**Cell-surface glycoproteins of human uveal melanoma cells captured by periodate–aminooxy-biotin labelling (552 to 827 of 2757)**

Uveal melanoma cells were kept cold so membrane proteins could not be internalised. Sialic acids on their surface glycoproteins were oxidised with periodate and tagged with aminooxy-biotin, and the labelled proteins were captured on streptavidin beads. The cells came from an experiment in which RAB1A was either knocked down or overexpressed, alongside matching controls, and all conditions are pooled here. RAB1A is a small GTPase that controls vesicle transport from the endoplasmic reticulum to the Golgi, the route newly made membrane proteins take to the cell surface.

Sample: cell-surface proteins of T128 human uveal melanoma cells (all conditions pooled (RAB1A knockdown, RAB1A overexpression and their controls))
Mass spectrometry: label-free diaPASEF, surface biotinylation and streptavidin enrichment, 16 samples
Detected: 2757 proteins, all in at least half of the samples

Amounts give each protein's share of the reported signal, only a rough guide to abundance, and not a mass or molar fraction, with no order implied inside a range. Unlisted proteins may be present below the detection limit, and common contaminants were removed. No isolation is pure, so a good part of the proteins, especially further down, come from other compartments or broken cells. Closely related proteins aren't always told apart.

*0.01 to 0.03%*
AAAS; usual location: nucleus and nuclear pore complex
ACP1; usual location: cytoplasm
ACSL3; usual location: mitochondrion and peroxisome
ACTBL2; usual location: cytoplasm and cytoskeleton
ACTR1A; usual location: cytoplasm and cytoskeleton
ACTR2; usual location: cytoplasm and cytoskeleton
ACTR3; usual location: cytoplasm and cytoskeleton
ADCY3; usual location: cell membrane and cytoplasm
ADGRL3; usual location: cell membrane and postsynaptic cell membrane
ADH5; usual location: cytoplasm
AGPS; usual location: peroxisome
ALDH18A1; usual location: mitochondrion
ALDH1B1; usual location: mitochondrion
AP1B1; usual location: Golgi and cytoplasmic vesicle
AP1M1; usual location: Golgi and cytoplasmic vesicle
AP2S1; usual location: cell membrane and membrane
APP; usual location: cell membrane and membrane
APRT; usual location: cytoplasm
ARPC1A; usual location: cytoplasm and cytoskeleton
ATAD3A; usual location: mitochondrion
ATP11C; usual location: cell membrane and endoplasmic reticulum
ATP5F1C; usual location: mitochondrion
ATP5MK; usual location: mitochondrion
ATP6AP1; usual location: endoplasmic reticulum and cytoplasmic vesicle
ATP7A; usual location: Golgi and cell membrane
BUB3; usual location: nucleus and chromosome
BZW2; usual location: cytoplasm
CAPNS1; usual location: cytoplasm and cell membrane
CBARP; usual location: cytoplasmic vesicle and secretory vesicle
CBS; usual location: cytoplasm and nucleus
CD40; usual location: cell membrane and secreted
CD99L2; usual location: cell membrane and cell junction
CEPT1; usual location: endoplasmic reticulum and nucleus
CHD4; usual location: nucleus and cytoplasm
CHORDC1
CKMT1A; usual location: mitochondrion
CLIC1; usual location: nucleus and cytoplasm
CLPX; usual location: mitochondrion
CLUH; usual location: cytoplasm and cytoplasmic granule
COLEC12; usual location: membrane
COPB1; usual location: cytoplasm and Golgi
COPG1; usual location: cytoplasm and Golgi
COPG2; usual location: cytoplasm and cytosol
CPD; usual location: cell membrane
CSDE1; usual location: cytoplasm and stress granule
CTBP2; usual location: nucleus and synapse
CYFIP1; usual location: cytoplasm and perinuclear region
DAD1; usual location: endoplasmic reticulum
DDX17; usual location: nucleus and nucleolus
DDX19A; usual location: cytoplasm and nucleus
DEK; usual location: nucleus
DIP2B; usual location: cell projection and dendrite
DIS3; usual location: cytoplasm and nucleus
DNAJA1; usual location: membrane and cytoplasm
DNAJC7; usual location: cytoplasm and nucleus
DNM1L; usual location: cytoplasm and cytosol
DRG1; usual location: nucleus and cytoplasm
DTYMK
EEF1B2
EFNB3; usual location: membrane
EIF3H; usual location: cytoplasm
EIF3K; usual location: nucleus and cytoplasm
EIF3M; usual location: cytoplasm
ELAC2; usual location: mitochondrion and nucleus
ELMOD2
ELP1; usual location: cytoplasm and nucleus
EMD; usual location: nucleus
EMILIN2; usual location: secreted and extracellular space
EMP3; usual location: membrane
ETF1; usual location: cytoplasm
ETFB; usual location: mitochondrion
EXOSC9; usual location: cytoplasm and nucleus
FAF2; usual location: cytoplasm and lipid droplet
FARSA; usual location: cytoplasm
FBL; usual location: nucleus and nucleolus
FEN1; usual location: nucleus and nucleolus
FH; usual location: mitochondrion and cytoplasm
FHL1; usual location: cytoplasm and nucleus
FREM2; usual location: cell membrane
FSCN1; usual location: cytoplasm and cytosol
FZD1; usual location: cell membrane
FZD6; usual location: membrane and cell membrane
G6PD; usual location: cytoplasm and cytosol
GALK1
GAPVD1; usual location: membrane and endosome
GARS1; usual location: cytoplasm and cell projection
GEMIN4; usual location: cytoplasm and nucleus
GGT1; usual location: cell membrane
GLO1
GMDS
GNAS; usual location: cell membrane and apical cell membrane
GPC1; usual location: cell membrane and endosome
GPC4; usual location: cell membrane and secreted
GPS1; usual location: cytoplasm and nucleus
GSTM3; usual location: cytoplasm
HADHB; usual location: mitochondrion and endoplasmic reticulum
HK1; usual location: mitochondrion and cytoplasm
HM13; usual location: endoplasmic reticulum and membrane
HNRNPA1; usual location: nucleus and cytoplasm
HSD17B12; usual location: endoplasmic reticulum
HSDL2; usual location: peroxisome and mitochondrion
HSPA1A/HSPA1B; usual location: cytoplasm and nucleus
HSPA1L
HSPA5; usual location: endoplasmic reticulum and melanosome
HSPA6
HUWE1; usual location: cytoplasm and nucleus
IARS2; usual location: mitochondrion
IFNGR1; usual location: cell membrane
IGF2BP1; usual location: nucleus and cytoplasm
IL1RAP; usual location: cell membrane and secreted
IL6ST; usual location: cell membrane and secreted
IMMT; usual location: mitochondrion
IMPDH2; usual location: cytoplasm and nucleus
IPO9; usual location: cytoplasm and nucleus
IRS4; usual location: cell membrane
KARS1; usual location: cytoplasm and cytosol
KLRG2; usual location: membrane
KPNA1; usual location: cytoplasm and nucleus
KPNA3; usual location: cytoplasm and nucleus
KYAT3
LAMB1; usual location: secreted and extracellular space
LAMC1; usual location: secreted and extracellular space
LAMP1; usual location: lysosome and endosome membrane
LDLR; usual location: cell membrane and membrane
LINGO1; usual location: cell membrane
LRRC8C; usual location: cell membrane and endoplasmic reticulum
LTA4H; usual location: cytoplasm
LYPLA1; usual location: cytoplasm and cell membrane
MCM2; usual location: nucleus and chromosome
MCM6; usual location: nucleus and chromosome
MDH1; usual location: cytoplasm and cytosol
MEGF9; usual location: membrane
MFGE8; usual location: membrane and secreted
MOXD1; usual location: endoplasmic reticulum
MRI1; usual location: nucleus and cytoplasm
MRPL17; usual location: mitochondrion
MSH6; usual location: nucleus and chromosome
MTCH1; usual location: mitochondrion
MTHFD1L; usual location: mitochondrion
MTHFD2; usual location: mitochondrion
NAA25; usual location: cytoplasm
NAE1; usual location: cell membrane
NCAPD2; usual location: nucleus and cytoplasm
NCKAP1; usual location: cell membrane and cell projection
NCL; usual location: nucleus and nucleolus
NDUFS1; usual location: mitochondrion
NDUFS2; usual location: mitochondrion
NECTIN3; usual location: cell membrane and postsynaptic cell membrane
NIPSNAP2; usual location: mitochondrion
NNT; usual location: mitochondrion
NT5DC2; usual location: cytoplasm
NTPCR
NUP155; usual location: nucleus and nuclear pore complex
NUP93; usual location: nucleus and nuclear pore complex
OAT; usual location: mitochondrion
PAFAH1B1; usual location: cytoplasm and cytoskeleton
PAICS
PALS2; usual location: membrane
PANX1; usual location: cell membrane and endoplasmic reticulum
PCDH1; usual location: cell junction and cell membrane
PDHB; usual location: mitochondrion
PGM2; usual location: cytoplasm and cytosol
PGM3
PIEZO1; usual location: endoplasmic reticulum and cell membrane
PLXNA2; usual location: cell membrane
PPA1; usual location: cytoplasm
PPAT
PPP2CA; usual location: cytoplasm and nucleus
PPP2R1A; usual location: cytoplasm and nucleus
PPP2R2A
PRDX3; usual location: mitochondrion and cytoplasm
PRMT5; usual location: cytoplasm and nucleus
PRPF38B; usual location: nucleus
PRPF6; usual location: nucleus and nucleoplasm
PRPF8; usual location: nucleus
PRPS2
PSMA4; usual location: cytoplasm and nucleus
PSMC1; usual location: cytoplasm and nucleus
PSMC6; usual location: cytoplasm and nucleus
PSMD13
PSME3; usual location: nucleus and cytoplasm
PTPRJ; usual location: cell membrane and cell projection
PTPRK; usual location: cell junction and adherens junction
PTPRZ1; usual location: cell membrane and secreted
PUM1; usual location: cytoplasm and p-body
PYCR2; usual location: cytoplasm and mitochondrion
RAB11B; usual location: recycling endosome membrane and cytoplasmic vesicle
RAB14; usual location: recycling endosome and early endosome membrane
RAB35; usual location: cell membrane and membrane
RAB5C; usual location: cell membrane and early endosome membrane
RAP1A; usual location: cell membrane and cytoplasm
RBM39; usual location: nucleus
RECQL; usual location: nucleus
RER1; usual location: Golgi
RFC5; usual location: nucleus
RNPS1; usual location: nucleus and cytoplasm
RO60; usual location: cytoplasm
ROR2; usual location: cell membrane
RPL13A; usual location: cytoplasm
RPL28; usual location: cytoplasm
RPL32; usual location: cytoplasm
RPL36A; usual location: cytoplasm
RPL38; usual location: cytoplasm
RPN2; usual location: endoplasmic reticulum
RPS17; usual location: cytoplasm and nucleus
RPS18; usual location: cytoplasm
RPS29; usual location: cytoplasm and cytosol
RRM1; usual location: cytoplasm
RRM2; usual location: cytoplasm and nucleus
RTCB; usual location: nucleus and cytoplasm
RUVBL2; usual location: nucleus and nucleoplasm
S100A8; usual location: secreted and cytoplasm
S100A9; usual location: secreted and cytoplasm
SCD; usual location: endoplasmic reticulum
SEC23B; usual location: cytoplasmic vesicle and copii-coated vesicle membrane
SEC61B; usual location: endoplasmic reticulum
SEMA4B; usual location: membrane
SEMA6A; usual location: cell membrane
SEPTIN9; usual location: cytoplasm and cytoskeleton
SERBP1; usual location: cytoplasm and nucleus
SLC25A1; usual location: mitochondrion
SLC25A10; usual location: mitochondrion
SLC25A13; usual location: mitochondrion
SLC38A3; usual location: cell membrane and basolateral cell membrane
SLC6A9; usual location: cell membrane
SLC7A11; usual location: cell membrane and cell projection
SLC8A2; usual location: cell membrane and basolateral cell membrane
SMC2; usual location: nucleus and cytoplasm
SMC4; usual location: nucleus and cytoplasm
SORD; usual location: mitochondrion and cell projection
SPCS2; usual location: endoplasmic reticulum
SPCS3; usual location: endoplasmic reticulum
SREK1; usual location: nucleus
SRP68; usual location: cytoplasm and nucleus
SRPRB; usual location: endoplasmic reticulum
SRRT; usual location: nucleus and nucleoplasm
SRSF5; usual location: nucleus
SRSF6; usual location: nucleus
STAU1; usual location: cytoplasm and rough endoplasmic reticulum
STRIP1; usual location: cytoplasm
STT3B; usual location: endoplasmic reticulum
SUB1; usual location: nucleus
SUPT16H; usual location: nucleus and chromosome
SURF4; usual location: endoplasmic reticulum and Golgi
SYT2; usual location: cytoplasmic vesicle and secretory vesicle
TELO2; usual location: cytoplasm and membrane
TENM3; usual location: cell membrane and cell projection
TIMM50; usual location: mitochondrion and nucleus
TLN1; usual location: cell projection and ruffle membrane
TM2D3; usual location: membrane
TMEM132A; usual location: Golgi and endoplasmic reticulum
TMEM237; usual location: membrane and cell projection
TMEM94; usual location: endoplasmic reticulum
TMPO; usual location: nucleus and chromosome
TOMM70; usual location: mitochondrion
TRAM1; usual location: endoplasmic reticulum
TSPAN14; usual location: cell membrane
TXNDC12; usual location: endoplasmic reticulum
TXNDC5; usual location: endoplasmic reticulum
UBA2; usual location: cytoplasm and nucleus
UBE2E1; usual location: nucleus
UBE2L3; usual location: nucleus and cytoplasm
UBE2M
UCHL1; usual location: cytoplasm and endoplasmic reticulum
UCK2
UFC1
UFL1; usual location: endoplasmic reticulum and cytoplasm
ULBP3; usual location: cell membrane
UNC45A; usual location: cytoplasm and perinuclear region
UQCRFS1; usual location: mitochondrion
USP5; usual location: cytoplasm and stress granule
WDR18; usual location: nucleus and nucleolus
WDR77; usual location: nucleus and cytoplasm
XRCC6; usual location: nucleus and chromosome
ZNF207; usual location: nucleus and chromosome
ZRANB2; usual location: nucleus